Title: Bacillus subtilis 1-deoxy-D-xylulose-5-phosphate synthase (dxs)

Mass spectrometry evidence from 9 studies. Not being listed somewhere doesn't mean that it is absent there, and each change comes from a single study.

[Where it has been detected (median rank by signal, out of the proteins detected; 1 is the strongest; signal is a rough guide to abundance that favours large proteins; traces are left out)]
- cultured cells; #610 of 1700 (6 studies, 280 to 1100)
- pellicle biofilm; #760 of 2500 (1 study)
- spores; #860 of 1500 (2 studies, 620 to 1100)

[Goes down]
- Bacillus subtilis 168 cells grown in LB; transition phase vs late exponential phase, wild type: 1.6× (n=4)
- Bacillus subtilis 168 cells grown in LB; transition phase vs late exponential phase, ymcA deletion: 1.7× (n=4)